== Kin – DNA/RNA-binding protein KIN17, Mus musculus [Q8K339] ==

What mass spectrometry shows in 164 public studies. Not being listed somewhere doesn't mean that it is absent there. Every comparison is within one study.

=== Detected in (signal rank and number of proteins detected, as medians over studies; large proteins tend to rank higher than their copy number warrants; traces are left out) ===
- lymph node T cells: #1700 of 7000 (1 study)
- MH22a cells: #1700 of 6300 (1 study)
- ML-1 cells: #1800 of 7000 (1 study)
- NSC-34 cells: #1700 of 6300 (1 study)
- B16-F10 cells: #2100 of 7400 (1 study)
- E0771 cells: #1900 of 6000 (1 study)
- N9 microglia: #2000 of 6300 (1 study)
- natural killer cells: #1800 of 4600 (1 study)
- naive CD8+ T cells: #1800 of 4700 (2 studies, 1300 to 2300)
- colon epithelium (Mus musculus with Citrobacter rodentium): #2200 of 6300 (1 study)
- neuroblastoma tumor: #2600 of 8200 (2 studies, 2000 to 3200)
- induced regulatory T cells: #1800 of 3800 (1 study)
- pluripotent stem cells: #2600 of 7000 (1 study)
- CGR8 cells: #2400 of 6000 (1 study)
- embryo head: #2700 of 7400 (1 study)
- Th2 cells: #2700 of 7200 (2 studies, 2000 to 3500)
- spermatogonia: #2500 of 5900 (2 studies, 1700 to 3300)
- Th17 cells: #2500 of 6000 (1 study)
- CD8+ T cells: #2700 of 6800 (9 studies, middle half 2300 to 3200)
- LLC cells: #2400 of 5500 (1 study)
- blood progenitor cells: #3000 of 8300 (1 study)
- thymus: #3000 of 7900 (2 studies, 2200 to 3700)
- neocortex: #2400 of 5100 (1 study)
- inhibitory forebrain neurons: #2200 of 3800 (1 study)
- Neuro-2a cells: #3100 of 7200 (2 studies, 2600 to 3500)
- pancreatic cancer organoids: #2600 of 5100 (1 study)
- pancreatic cancer cells: #3100 of 7100 (1 study)
- spleen B cells: #2800 of 5900 (2 studies, 2600 to 3000)
- T cells: #3100 of 6800 (2 studies, 2800 to 3400)
- colon epithelial cells: #3200 of 7300 (2 studies, 2900 to 3400)
- head: #2900 of 5800 (1 study)
- hepatoma cells: #3500 of 8600 (1 study)
- CD4+ T cells: #3200 of 7100 (6 studies, 2200 to 3800)
- cardiac outflow tract: #3000 of 6200 (1 study)
- naive CD4+ T cells: #2400 of 3800 (1 study)
- pancreatic epithelial cells: #2800 of 5400 (1 study)
- cortical astrocytes: #3200 of 6500 (1 study)
- Hepa 1-6 cells: #3500 of 7800 (1 study)
- retinal progenitor cells: #2700 of 4700 (1 study)
- embryonic stem cells: #3000 of 5600 (17 studies, middle half 2800 to 3400)
- somites: #3500 of 7500 (1 study)
- mast cells: #3300 of 6600 (1 study)
- retina: #3300 of 6800 (2 studies, 3200 to 3500)
- embryonic cerebral cortex: #3200 of 6200 (2 studies, 2800 to 3600)
- pancreas: #3700 of 7900 (1 study)
- spermatocytes: #3500 of 7000 (1 study)
- jejunum: #3700 of 7600 (2 studies, 1800 to 5500)
- lung tumor: #2800 of 4400 (1 study)
- B cells: #3500 of 6800 (2 studies, 2900 to 4100)
- anterior presomitic mesoderm: #3700 of 7500 (1 study)
- posterior presomitic mesoderm: #3700 of 7400 (1 study)
- RAW264.7 cells: #2900 of 4500 (2 studies, 1400 to 4300)
- activated B cells: #3800 of 7800 (2 studies, 3100 to 4500)
- testis: #4100 of 8900 (2 studies, 2400 to 5800)
- small cell lung cancer cells: #3300 of 5700 (1 study)
- lung adenocarcinoma cells: #3300 of 5500 (1 study)
- pancreatic islets: #4100 of 8500 (2 studies, 3900 to 4300)
- Ba/F3 cells: #3200 of 5300 (2 studies, 3100 to 3300)
- colon: #4200 of 8800 (3 studies, 1300 to 5900)
- spleen: #4000 of 8100 (7 studies, 2200 to 5500)
- femur: #3600 of 6200 (1 study)
- cytotoxic T cells: #3700 of 6700 (4 studies, 3500 to 3800)
- embryonic fibroblasts: #3700 of 6400 (14 studies, middle half 3100 to 4100)
- IMG microglial cells: #4000 of 7700 (2 studies, 3600 to 4500)
- gastruloids: #3400 of 5500 (1 study)
- B16 cells: #3400 of 5600 (1 study)
- spinal cord stem cell cultures: #3200 of 4900 (1 study)
- activated CD4+ T cells: #3200 of 4800 (1 study)
- embryo: #3500 of 5700 (1 study)
- mIMCD3 cells: #3500 of 5400 (1 study)
- J774A.1 cells: #3700 of 5900 (1 study)
- muscle stem cells: #4000 of 6900 (1 study)
- BV-2 cells: #4100 of 7100 (2 studies, 3800 to 4400)
- MIN6 cells: #4400 of 8300 (1 study)
- marginal zone B cells: #3400 of 4900 (1 study)
- brown adipose tissue: #4300 of 7900 (1 study)
- splenic marginal zone B cells: #3400 of 4900 (1 study)
- visceral adipose tissue: #4600 of 8700 (1 study)
- podocytes: #4200 of 7400 (1 study)
- C2C12 cells: #4200 of 7200 (1 study)
- liver sinusoidal endothelial cells: #4000 of 6500 (1 study)
- intestine: #3900 of 6000 (2 studies, 3100 to 4700)
- NIH-3T3 cells: #4100 of 6800 (1 study)
- cortical neurons: #4300 of 6900 (3 studies, 3300 to 5100)
- microglia: #4400 of 7200 (2 studies, 3900 to 4900)
- immortalized bone marrow-derived macrophages: #4200 of 6300 (1 study)
- pelvis: #4100 of 6100 (1 study)
- MutuDC cells: #4200 of 6400 (1 study)
- forearm bone: #4200 of 6400 (1 study)
- spinal cord macrophages: #4900 of 8400 (1 study)
- subcutaneous adipose tissue: #5000 of 8700 (1 study)
- hematopoietic progenitor cells: #4400 of 6600 (1 study)
- kidney: #5000 of 8700 (2 studies, 3400 to 6600)
- round spermatids: #4600 of 7000 (1 study)
- brain: #5600 of 9900 (1 study)
- ovary: #5100 of 7900 (1 study)
- glomeruli: #5900 of 9700 (1 study)
- primary neurons: #5800 of 9200 (1 study)
- bone marrow-derived macrophages: #5400 of 8000 (2 studies, 5200 to 5600)
- liver: #5900 of 8600 (5 studies, 4000 to 6400)

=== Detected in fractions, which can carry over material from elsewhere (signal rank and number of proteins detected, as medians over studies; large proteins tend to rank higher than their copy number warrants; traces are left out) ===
- embryonic stem cells, chromatin: #1400 of 7900 (1 study)
- embryonic stem cells, nucleus: #1100 of 4900 (2 studies, 480 to 1700)

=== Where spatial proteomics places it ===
- nucleus, non-chromatin: E14TG2a cells

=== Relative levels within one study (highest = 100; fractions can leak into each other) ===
- microglia 100, BV-2 cells 83, cultured microglia 28
- fractions of neural stem cells: nucleus 100, cytosol 48, whole 42

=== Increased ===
- primary B cells from mouse lymph nodes; activated vs naive: 1.9-fold (n=3)
- B cells purified from lymph nodes of adult C57BL/6 mice; anti-IgM (40 h) vs naive: 1.7-fold (n=3)
- B cells purified from lymph nodes of adult C57BL/6 mice; anti-IgM + anti-CD40 (40 h) vs naive: 1.6-fold (n=3)
- B cells purified from lymph nodes of adult C57BL/6 mice; anti-IgM + anti-CD40 + IL-4 (40 h) vs naive: 1.7-fold (n=3)
- B cells purified from lymph nodes of adult C57BL/6 mice; anti-IgM + IL-4 (40 h) vs naive: 1.6-fold (n=3)
- immortalized mouse embryonic fibroblasts; Clpp knockout vs control, both with non-targeting siRNA: quantified only in CLPP KO (n=3)
- immortalized mouse embryonic fibroblasts; Lonp1 siRNA knockdown (48 h) vs non-targeting siRNA: quantified only in LONP1 KD (n=3)
- immortalized mouse embryonic fibroblasts; Clpp knockout plus Lonp1 knockdown vs control: quantified only in CLPP KO + LONP1 KD (n=3)
- mouse embryonic stem cell-derived gastruloids; 72 h vs 0 h: 1.6-fold (n=3)
- mouse embryonic stem cell-derived gastruloids; 96 h vs 0 h: 1.7-fold (n=3)
- intestinal epithelial cells isolated from the colon of mice; wild-type Citrobacter rodentium infection vs uninfected: 1.3-fold (n=2)
- mouse oocytes and preimplantation embryos; late 2-cell embryo vs late 1-cell embryo: quantified only in late 2-cell (n=3)

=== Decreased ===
- cytoplasmic fraction of bone marrow cells from INR leukemic mice co-cultured with bone marrow endothelial cells; Compound 27 Elovl1 inhibitor (5 days) vs vehicle: 1.6-fold (n=3)
- brain of C57BL/6J mice; 4 weeks vs 1 week of age: 2.3-fold (n=9)
- mouse embryonic fibroblasts and early iPSC colonies during reprogramming with Yamanaka factors; CYLD-deficient vs wild-type, day 3 of reprogramming: 1.5-fold (n=3)
- chromatin purified by SPACE from 46C mouse embryonic stem cells; 2i + LIF medium vs serum + LIF medium: 1.5-fold (n=2)
- mouse EPP2 pancreatic cancer cells with doxycycline-induced Cas9; Ctu1 knockout vs control, both with 50 nM rapamycin: 1.5-fold (n=5)
- kidney of C57BL/6J mice; 4 weeks vs 1 week of age: 2.2-fold (n=10)
- mouse kidney medullary (KM) cells; ethanol vs untreated, in wild-type cells: quantified only in WT untreated (n=3)
- mouse MH22a hepatoma cells; tirapazamine-resistant subline (kept in 5 µM tirapazamine) vs parental line: 1.5-fold (n=3)
- small intestinal crypts of male mice; 26-month-old vs young: quantified only in Young (n=4)
- spleen of C57BL/6J mice; 4 weeks vs 1 week of age: 1.5-fold (n=10)

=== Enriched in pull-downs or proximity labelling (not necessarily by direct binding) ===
- anti-HA pull-downs from mouse B3 pre-B cells; HA-IKZF1 wild-type pull-down vs control cells pull-down: 21-fold (n=3)
- co-immunoprecipitations from mouse N2A cells expressing HA-tagged human SFPQ variants or empty vector; wild-type SFPQ pull-down vs empty vector: 2.3-fold (n=4)

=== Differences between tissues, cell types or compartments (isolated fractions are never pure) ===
- mouse neural stem cells; nucleus vs whole cell input: 2.3-fold higher (n=4)
- mouse neural stem cells; nucleus vs cytosol: 1.9-fold higher (n=4)